SM 37:3;O2

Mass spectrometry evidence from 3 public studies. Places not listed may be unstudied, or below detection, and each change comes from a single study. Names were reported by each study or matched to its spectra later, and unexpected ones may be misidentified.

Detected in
- skeletal muscle (Danio rerio)  1 study
- superior frontal grey matter (Homo sapiens)  1 study
- superior frontal white matter (Homo sapiens)  1 study
- superior parietal grey matter (Homo sapiens)  1 study
- superior parietal white matter (Homo sapiens)  1 study
- feces (Mus musculus)  1 study